## Rootletin (Crocc) in Mus musculus

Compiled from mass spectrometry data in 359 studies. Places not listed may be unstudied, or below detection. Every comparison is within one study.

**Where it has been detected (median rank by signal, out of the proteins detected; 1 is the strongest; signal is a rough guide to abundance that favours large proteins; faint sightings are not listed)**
- forebrain | rank 130 of 7600 (1 study)
- retina | rank 100 of 3000 (16 studies, middle half 20 to 320)
- femur | rank 330 of 6200 (1 study)
- marginal zone B cells | rank 330 of 4900 (1 study)
- splenic marginal zone B cells | rank 330 of 4900 (1 study)
- pelvis | rank 380 of 6100 (1 study)
- forearm bone | rank 390 of 6400 (1 study)
- naive CD4+ T cells | rank 390 of 4200 (2 studies, 320 to 460)
- neural retina | rank 480 of 6200 (2 studies, 71 to 890)
- C2C12 cells | rank 560 of 7200 (1 study)
- induced regulatory T cells | rank 440 of 3800 (1 study)
- calvaria | rank 480 of 4600 (1 study)
- cone photoreceptors | rank 250 of 1100 (1 study)
- dentate gyrus granule cell layer | rank 460 of 3700 (1 study)
- type II pneumocytes | rank 370 of 1600 (1 study)
- RIL-175 cells | rank 410 of 1900 (1 study)
- cortical GFP-negative cells | rank 620 of 3900 (2 studies, 86 to 1200)
- natural killer cells | rank 720 of 4600 (1 study)
- peritoneal exudate cells | rank 750 of 4700 (1 study)
- alveolar macrophages | rank 690 of 4000 (1 study)
- posterior presomitic mesoderm | rank 990 of 7400 (1 study)
- brain endothelial cells | rank 780 of 4300 (5 studies, 140 to 1800)
- rod photoreceptors | rank 390 of 1100 (1 study)
- bone marrow-derived macrophages (Mus musculus with Mycobacterium avium) | rank 560 of 2100 (1 study)
- forebrain excitatory neurons | rank 900 of 4700 (1 study)
- bone marrow-derived dendritic cells | rank 740 of 3200 (1 study)
- cortical neurons | rank 1000 of 6000 (5 studies, 49 to 3800)
- iKras PDAC cells | rank 950 of 5100 (1 study)
- astrocytes | rank 1100 of 6800 (2 studies, 55 to 2200)
- calvarial osteoblasts | rank 960 of 4800 (1 study)
- spermatocytes | rank 1200 of 7000 (1 study)
- thalamus | rank 1300 of 8800 (1 study)
- spermatogonia | rank 1100 of 5900 (2 studies, 800 to 1400)
- cerebral microvessels | rank 680 of 2300 (1 study)
- embryonic cerebral cortex | rank 1100 of 5300 (1 study)
- gonadal white adipocytes | rank 1300 of 7600 (1 study)
- activated CD4+ T cells | rank 1000 of 4600 (2 studies, 700 to 1300)
- CD8+ T cells | rank 1300 of 6500 (7 studies, 580 to 4400)
- cortical cultures | rank 810 of 2700 (2 studies, 420 to 1200)
- activated T cells | rank 760 of 2300 (1 study)
- embryo head | rank 1400 of 7400 (1 study)
- spinal cord macrophages | rank 1500 of 8400 (1 study)
- Th17 cells | rank 1300 of 6000 (1 study)
- sciatic nerve | rank 1200 of 4500 (3 studies, 590 to 4600)
- skin | rank 850 of 2200 (2 studies, 95 to 1600)
- kidney cortex | rank 770 of 1800 (1 study)
- neocortex | rank 1300 of 5100 (1 study)
- microglia | rank 1500 of 6700 (6 studies, 580 to 2200)
- spleen B cells | rank 1500 of 5900 (2 studies, 1300 to 1600)
- striatum | rank 1400 of 5700 (7 studies, 220 to 3100)
- brain | rank 1500 of 5900 (26 studies, middle half 1000 to 2200)
- bone marrow neutrophils | rank 1300 of 4200 (1 study)
- glomeruli | rank 1900 of 9700 (1 study)
- T-cell blasts | rank 1300 of 4100 (1 study)
- cerebral cortex | rank 1600 of 6300 (11 studies, middle half 1400 to 2300)
- primary neurons | rank 1900 of 9200 (1 study)
- kidney | rank 1500 of 5800 (20 studies, middle half 970 to 2400)
- right atrium | rank 1500 of 5500 (1 study)
- liver sinusoidal endothelial cells | rank 1700 of 6500 (1 study)
- mammary tumor cells | rank 1100 of 2800 (2 studies, 1000 to 1200)
- glomerular endothelial cells | rank 1300 of 4000 (1 study)
- intestinal organoids | rank 1600 of 5300 (2 studies, 1500 to 1600)
- mesangial cells | rank 1300 of 3500 (1 study)
- prefrontal cortex | rank 1600 of 5600 (4 studies, 1400 to 3500)
- cecum | rank 1400 of 4200 (1 study)
- glomerulus | rank 1600 of 5100 (4 studies, 1200 to 3200)
- 3T3-L1 adipocytes | rank 1200 of 3000 (1 study)
- pancreatic islets | rank 1800 of 5900 (5 studies, 900 to 2800)
- cortical cultures (Mus musculus with Human alphaherpesvirus 1) | rank 1500 of 4100 (1 study)
- spleen | rank 2000 of 7200 (4 studies, 1100 to 5100)
- lung | rank 1800 of 5700 (9 studies, middle half 1400 to 3300)
- cytotoxic T cells | rank 1900 of 6300 (2 studies, 1700 to 2100)
- anterior presomitic mesoderm | rank 2100 of 7500 (1 study)
- B cells | rank 1900 of 6000 (3 studies, 1400 to 4000)
- lung neutrophils | rank 1600 of 4200 (1 study)
- pre-B cells | rank 1400 of 3100 (1 study)
- hippocampal slice culture | rank 1000 of 1800 (1 study)
- neural stem cells | rank 1900 of 6000 (2 studies, 750 to 3100)
- epididymal white adipose tissue | rank 1900 of 5900 (2 studies, 1500 to 2300)
- bEnd.3 cells | rank 1900 of 5600 (1 study)
- RAW264.7 cells | rank 1900 of 5300 (3 studies, 260 to 3200)
- hippocampus | rank 1900 of 5300 (22 studies, middle half 1200 to 2700)
- prostate | rank 1500 of 3100 (2 studies)
- nucleus accumbens | rank 1900 of 5400 (1 study)
- abscess interface (Mus musculus with Staphylococcus aureus) | rank 1200 of 2200 (1 study)
- colon epithelial cells | rank 1700 of 3900 (2 studies, 1500 to 1800)
- AML cells | rank 2000 of 5600 (1 study)
- cancer-associated fibroblasts | rank 2000 of 5500 (1 study)
- peripheral nerve | rank 1500 of 2900 (1 study)
- activated splenocytes | rank 1900 of 5000 (1 study)
- bone marrow pro/pre-B cells | rank 1800 of 4200 (1 study)
- hippocampal CA pyramidal cell layer | rank 1700 of 3800 (1 study)
- CD4+ T cells | rank 2300 of 6600 (8 studies, middle half 1300 to 3600)
- embryonic stem cells | rank 2000 of 5300 (14 studies, middle half 1400 to 2700)
- subcutaneous white adipose tissue | rank 2400 of 7100 (2 studies, 2100 to 2600)
- heart | rank 2000 of 4800 (9 studies, middle half 880 to 2800)
- hypothalamus | rank 2300 of 6200 (6 studies, 1600 to 3100)
- EpH4 cells | rank 1200 of 1800 (1 study)
- embryo | rank 2200 of 5700 (1 study)
- pericytes | rank 2100 of 5000 (1 study)
- bone marrow-derived macrophages | rank 2100 of 5000 (2 studies, 580 to 3600)
- synovial fluid cells | rank 1700 of 3100 (1 study)
- podocytes | rank 2200 of 5500 (2 studies, 660 to 3800)
- thymus | rank 2700 of 8000 (1 study)
- heart left ventricle | rank 2000 of 4200 (3 studies, 1300 to 2800)
- Ba/F3 cells | rank 2400 of 5700 (1 study)
- embryonic fibroblasts | rank 2100 of 4500 (8 studies, middle half 1400 to 2900)
- peritoneal mast cells | rank 2100 of 4700 (1 study)
- dorsal root ganglion | rank 2900 of 8800 (2 studies, 2900 to 3000)
- gonadal adipose tissue | rank 2500 of 6400 (1 study)
- lung tumor | rank 2200 of 5000 (2 studies, 1700 to 2800)
- circle of Willis | rank 2000 of 4000 (1 study)
- kidney tubules | rank 2500 of 6100 (2 studies, 2400 to 2600)
- round spermatids | rank 2500 of 6100 (2 studies, 2200 to 2800)
- dentate gyrus | rank 2200 of 4700 (1 study)
- inhibitory forebrain neurons | rank 2000 of 3800 (1 study)
- somites | rank 2800 of 7500 (1 study)
- head | rank 2500 of 5800 (1 study)
- lens fiber cells | rank 1600 of 2300 (1 study)
- fetal liver HSPCs | rank 2100 of 3800 (1 study)
- skin fibroblasts | rank 2500 of 5400 (1 study)
- colon | rank 2300 of 4400 (4 studies, 1500 to 4600)
- gastruloids | rank 2600 of 5500 (1 study)
- MIN6 cells | rank 3200 of 8300 (1 study)
- cortico-hippocampal neurons | rank 2100 of 3800 (1 study)
- B16-F10 cells | rank 3000 of 7400 (1 study)
- midbrain | rank 2500 of 5100 (1 study)
- T cells | rank 2800 of 6100 (3 studies, 2100 to 4300)
- immortalized bone marrow-derived macrophages | rank 2300 of 4200 (4 studies, 1000 to 3300)
- B16 cells | rank 2700 of 5600 (1 study)
- brown adipose tissue | rank 2900 of 6300 (2 studies, 680 to 5000)
- lens | rank 2000 of 3100 (2 studies)
- olfactory bulb | rank 2600 of 5200 (2 studies, 2000 to 3300)
- splenic red pulp macrophages | rank 2900 of 6400 (1 study)
- lymph node T cells | rank 3100 of 7000 (1 study)
- frontal cortex | rank 2800 of 5400 (2 studies, 2300 to 3300)
- cerebellum | rank 3000 of 6000 (4 studies, 1400 to 4400)
- preosteoclasts | rank 2900 of 5600 (1 study)
- blood progenitor cells | rank 3500 of 8300 (1 study)
- Th2 cells | rank 3400 of 7200 (2 studies, 3000 to 3800)
- large intestine | rank 3500 of 7300 (1 study)
- activated B cells | rank 3600 of 7800 (2 studies, 3200 to 4000)
- visceral adipose tissue | rank 3300 of 6300 (2 studies, 2200 to 4400)
- lung fibroblasts | rank 3500 of 7100 (1 study)
- stomach | rank 3500 of 7100 (1 study)
- cortical neurons (Mus musculus with West Nile virus) | rank 2900 of 4800 (1 study)
- sperm | rank 2700 of 4200 (1 study)
- testis | rank 3800 of 8400 (3 studies, 2100 to 4500)
- liver | rank 3200 of 5500 (13 studies, middle half 1700 to 3500)
- spinal cord stem cell cultures | rank 3700 of 7700 (1 study)
- kidney glomerulus | rank 4100 of 8800 (1 study)
- cultured microglia | rank 3800 of 7000 (1 study)
- thoracic aorta | rank 4100 of 7900 (1 study)
- peritoneal macrophages | rank 3800 of 6800 (1 study)
- E0771 cells | rank 3700 of 6000 (1 study)
- subcutaneous adipose tissue | rank 4600 of 8700 (1 study)
- bone marrow inflammatory monocytes | rank 4000 of 6700 (1 study)
- fibroblasts | rank 4400 of 7900 (1 study)
- adipose tissue | rank 4000 of 6500 (1 study)
- ovary | rank 4200 of 6900 (2 studies, 3600 to 4800)
- CGR8 cells | rank 4000 of 6000 (1 study)
- intestine | rank 4700 of 7800 (2 studies, 4500 to 4900)
- mast cells | rank 4300 of 6600 (1 study)
- diaphragm | rank 4200 of 6100 (1 study)
- NIH-3T3 cells | rank 4400 of 6800 (1 study)
- ML-1 cells | rank 4600 of 7000 (1 study)
- MutuDC cells | rank 4500 of 6400 (1 study)
- pluripotent stem cells | rank 4700 of 7000 (1 study)

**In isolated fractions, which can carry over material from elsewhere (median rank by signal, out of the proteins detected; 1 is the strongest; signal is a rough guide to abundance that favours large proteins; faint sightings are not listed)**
- retina photoreceptor segments, photoreceptor segments | rank 24 of 3000 (1 study)
- retina outer nuclear layer, outer nuclear layer | rank 170 of 3200 (1 study)
- retina, membranes | rank 260 of 2600 (2 studies, 220 to 300)
- cerebellum, synaptic membranes | rank 300 of 3000 (1 study)
- C2C12 cells, nucleus | rank 430 of 5800 (1 study)
- cerebral cortex, synaptoneurosomes | rank 530 of 8600 (1 study)
- striatum, synaptic membranes | rank 360 of 3000 (1 study)
- prefrontal cortex, synaptic membranes | rank 400 of 3100 (1 study)
- hippocampus, synaptic membranes | rank 440 of 2900 (1 study)
- hippocampus, soluble fraction | rank 320 of 1500 (1 study)
- hippocampus, P2 membrane fraction | rank 440 of 2900 (1 study)
- C2C12 cells, cytoplasm | rank 690 of 6900 (1 study)
- pluripotent stem cells, chromatin | rank 1100 of 5600 (1 study)
- cerebral cortex, cytosol | rank 1400 of 8200 (1 study)
- stem cells, chromatin | rank 1100 of 4600 (1 study)
- cerebral cortex, synaptosomes | rank 1500 of 8100 (1 study)
- hippocampus, cytosol | rank 1500 of 7800 (1 study)
- gonadal white adipocytes, culture medium | rank 1500 of 6900 (1 study)
- hippocampus, synaptosomes | rank 1700 of 8100 (1 study)
- embryonic stem cells, chromatin | rank 1600 of 6100 (2 studies, 1200 to 2000)
- brain microvessels, microvascular fragments | rank 2600 of 9100 (1 study)

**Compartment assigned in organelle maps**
- mitochondrion (UniProt gives cytoplasm and cytoskeleton) | cortical neurons

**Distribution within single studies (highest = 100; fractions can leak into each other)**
- kidney 100, brain 27, liver 22
- microglia 100, cultured microglia 27, BV-2 cells 1
- kidney 100, brain 98, liver 49
- kidney 100, gonadal adipose tissue 59, subcutaneous white adipose tissue 59, brain 54, down to lung 34
- dorsal root ganglion 100, dorsal spinal cord 47, sciatic nerve 19
- septum 100, olfactory bulb 91, striatum 90, hippocampus 88, down to cerebellum 41
- retina 100, cone photoreceptors 69, rod photoreceptors 47

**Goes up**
- splenic follicular B cells from mice, sorted and activated in culture with anti-IgM and IL-4 for 24 h | Myc knockout vs control | 1.8x (n=3)
- primary B cells from mouse lymph nodes | MYCi361 vs untreated, both activated | 1.7x (n=3)
- membrane fraction of bone marrow cells from INR leukemic mice cultured ex vivo | methyl beta-cyclodextrin (6 h) vs vehicle | 1.7x (n=3)
- brain of C57BL/6J mice | 4 weeks vs 1 week of age | 1.6x (n=9)
- hearts of mice | Rbm20-R636Q homozygous (DCM) vs wild type, both given PBS | 1.4x (n=4)
- whole lenses of postnatal day 30 C57BL/6J mice vs whole lenses of postnatal day 1 C57BL/6J mice | postnatal day 30 vs postnatal day 1, wild type | 1.7x (n=3)
- mouse macrophages in culture | Neisseria OMVs (50 µg/mL, 24 h) vs PBS | 1.5x (n=3)
- mouse NIH-3T3 fibroblasts | valinomycin vs vehicle | quantified only in Valinomycin (n=3)
- small intestinal crypts of young mice | dietary restriction vs ad libitum feeding | 2.3x (n=4)

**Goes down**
- primary B cells from mouse lymph nodes, activated in culture | rapamycin vs no rapamycin, both with anti-IgM + anti-CD40 + IL-4 | 2.6x (n=3)
- primary B cells from mouse lymph nodes | activated vs naive | 3.2x (n=3)
- CD19+ B cells sorted from lymph nodes of adult C57BL/6 mice | LPS and IL-4 (24 h) vs naive | 2.6x (n=3)
- B cells purified from lymph nodes of adult C57BL/6 mice | anti-CD40 (40 h) vs naive | 2.2x (n=3)
- B cells purified from lymph nodes of adult C57BL/6 mice | anti-CD40 + IL-4 (40 h) vs naive | 6.9x (n=3)
- B cells purified from lymph nodes of adult C57BL/6 mice | anti-IgM (40 h) vs naive | 13x (n=3)
- B cells purified from lymph nodes of adult C57BL/6 mice | anti-IgM + anti-CD40 (40 h) vs naive | 16x (n=3); this study has 2 more such comparisons
- primary CD4+ T cells from mice transduced with an empty vector | CD3/CD28 activation for 24 h vs non-stimulated, empty vector | 1.5x (n=4)
- primary CD4+ T cells from mice transduced with an empty vector | CD3/CD28 activation for 48 h vs non-stimulated, empty vector | 1.6x (n=4)
- CD8+ T cells from wild-type mice | CD3/CD28 stimulation for 48 h vs not stimulated, Foxk1 knockout | 4.9x (n=4)
- decellularized extracellular matrix of colon from mice | DSS colitis day 80 vs healthy | 1.9x (n=5)
- EpCAM+ colonic epithelial cells sorted from distal colon of C57BL/6 mice | wild-type C. rodentium-attached cells (6 dpi) vs uninfected | 1.6x (n=3)
- EpCAM+ colonic epithelial cells sorted from distal colon of C57BL/6 mice | CRM12 C. rodentium-attached cells (6 dpi) vs uninfected | 1.4x (n=3)
- gastrocnemius muscle of adult male mice | COX10 knockout vs wild type | 2.3x (n=3)
- kidney of adult mice | unilateral ureteral obstruction vs sham operation | quantified only in Sham (n=5)
- whole lenses of postnatal day 1 C57BL/6J mice | K6W-Ub transgenic vs wild type, at postnatal day 1 | 1.4x (n=3)
- liver of C57BL/6N-background mice | Apc/Smad4 intestinal cancer cachexia vs wild-type littermates, females | 1.4x (n=2)
- liver of C57BL/6N-background mice | Apc/Smad4 intestinal cancer cachexia vs wild-type littermates, males | 1.4x (n=2)
- cultured primary mouse mast cells | IgE and IL-4 vs untreated | 1.5x (n=4)
- cultured primary mouse mast cells | IL-4 and IL-33 vs untreated | 2.1x (n=4)
- cultured primary mouse mast cells | IgE, IL-4 and IL-33 vs untreated | 3.1x (n=4)
- pancreatic islets of female mice | beta-cell Vps41 knockout vs floxed control | 2.2x (n=3)
- primary hepatocytes isolated from liver of adult male C57BL/6NTac mice and 2D-cultured vs liver of adult male C57BL/6NTac mice | 24 h 2D culture of primary hepatocytes vs whole liver | quantified only in Liver (n=8)
- retina of dark-reared C57BL/6J mice at about postnatal day 37 | rd10 retinal degeneration vs wild type, both dark-reared | 2.3x (n=4)
- retinas of young adult C57BL/6J mice raised in the dark until P28 then in cyclic light | rd10 retinal degeneration vs wild type | 4.3x (n=6)
- retina of mice | Ddx41 KI/KI knock-in vs wild type | 1.5x (n=3)
- right ventricle of mice | Pkp2 conditional knockout vs control | 1.3x (n=5)
- subcutaneous white adipose tissue of male C57BL/6J mice | cold (5 °C) vs thermoneutral (30 °C), 3 weeks | 1.6x (n=5)

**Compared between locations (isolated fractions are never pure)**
- Mus musculus | brain capillary fraction vs whole brain lysate | 2.3x higher (n=4)
- Mus musculus | isolated brain endothelial cells vs full brain tissue | 8.6x higher (n=4)
- Mus musculus | cerebellum vs frontal cortex | 1.9x lower (n=8)
- Mus musculus | dentate gyrus granule cells vs CA pyramidal cells | 5.8x higher (n=2)
- Mus musculus | dorsal spinal cord vs dorsal root ganglia | 2.1x lower (n=6)
- Mus musculus | kidney vs brain | 3.7x higher (n=2)
- Mus musculus nuclear extract | kidney vs liver, ZT4 | 3.8x higher (n=3)
- Mus musculus nuclear extract | kidney vs liver, ZT7 | 9.9x higher (n=3)
- Mus musculus | Lgr5-high cells vs Lgr5-low cells | 1.8x lower (n=12)
- Mus musculus | liver vs brain | 2x lower (n=2)
- mouse neural stem cells | nucleus vs whole cell input | 3.6x higher (n=4)
- Mus musculus | podocytes vs endothelial cells | 2.1x higher (n=5)
- Mus musculus | outer nuclear layer vs photoreceptor segments, in control mice | 8.4x lower (n=6)
- Mus musculus T-cell blasts | TIS vs parental cell lysate | quantified only in CD4 T cells (n=3)
- Mus musculus T-cell blasts | exosomes vs parental cell lysate | 1.6x lower (n=3)

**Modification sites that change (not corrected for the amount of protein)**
- S1468 phosphorylation (Q8CJ40): mouse 3T3-L1 adipocytes differentiated in culture | TNF vs untreated, both insulin-stimulated | 2.3x lower (n=4)
- S1469 phosphorylation (Q8CJ40): mouse 3T3-L1 adipocytes differentiated in culture | dexamethasone vs untreated, both insulin-stimulated | 2x higher (n=4)
- S1476 phosphorylation (Q8CJ40): mouse embryonic stem cells grown in SILAC medium | etoposide (0.5 µM, 4 h) vs untreated | 1.8x lower (n=2)
- S1479 phosphorylation (Q8CJ40): mouse 3T3-L1 adipocytes differentiated in culture | dexamethasone vs untreated, both insulin-stimulated | 2.7x higher (n=4)
- S1479 and/or S1483 phosphorylation (Q8CJ40): mouse Ba/F3 pro-B cells expressing JAK2 | JAK2 V617F vs wild-type JAK2, both untreated | 2.3x higher (n=4)
- S1489 phosphorylation (Q8CJ40): mouse Ba/F3 pro-B cells expressing JAK2 | JAK2 V617F vs wild-type JAK2, both untreated | 2.2x higher (n=4)
- S1489 phosphorylation (Q8CJ40): mouse Ba/F3 pro-B cells expressing JAK2 | ruxolitinib and EPO vs EPO alone, wild-type JAK2 | 2.6x higher (n=4)
- S513 phosphorylation (Q8CJ40): mouse embryonic stem cells (E14TG2a) differentiated towards epiblast-like cells | 72 h of epiblast-like cell induction vs untreated | 2.7x lower (n=4)
- S517 phosphorylation (Q8CJ40): mouse embryonic stem cells (E14TG2a) differentiated towards epiblast-like cells | 72 h of epiblast-like cell induction vs untreated | 2.3x lower (n=4)
- T494 and/or T496 phosphorylation (Q8CJ40): quiescent primary lung fibroblasts from mice, grown to confluence in culture | 32 °C vs 37 °C, both in 350 mOsm/l medium | 1.7x higher (n=2)
- T496 and/or S501 phosphorylation (Q8CJ40): mouse Ba/F3 pro-B cells expressing JAK2 V617F | Ybx1 shRNA knockdown vs non-targeting shRNA | 1.9x lower (n=4)